Title: Sox15 (Transcription factor SOX-15), Mus musculus [P43267]

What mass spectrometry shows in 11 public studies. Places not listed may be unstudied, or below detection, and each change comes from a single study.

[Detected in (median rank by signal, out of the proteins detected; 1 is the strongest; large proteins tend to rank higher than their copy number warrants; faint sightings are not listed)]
- morula; no. 2400 of 4300 (2 studies, 1900 to 3000)
- CGR8 cells; no. 3200 of 6000 (1 study)
- embryonic stem cells; no. 3000 of 4800 (6 studies, 1300 to 5700)

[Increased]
- 8-cell embryo vs 4-cell embryo — mouse oocytes and preimplantation embryos — quantified only in 8-cell (n=3)
- 2iL to serum/LIF for 3 days vs 2iL — mouse E14Tg2a embryonic stem cells — 1.6x (n=3)
- morula vs 8-cell embryo — mouse oocytes and preimplantation embryos — 1.8x (n=3)

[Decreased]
- 48 h vs 0 h — mouse embryonic stem cell-derived gastruloids — quantified only in 0 h (n=3)
- 72 h vs 0 h — mouse embryonic stem cell-derived gastruloids — quantified only in 0 h (n=3)
- 120 h vs 0 h — mouse embryonic stem cell-derived gastruloids — 1.5x (n=3)

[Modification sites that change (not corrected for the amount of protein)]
- S35 phosphorylation (P43267): 72 h of epiblast-like cell induction vs untreated — mouse embryonic stem cells (E14TG2a) differentiated towards epiblast-like cells — 4.1x lower (n=4)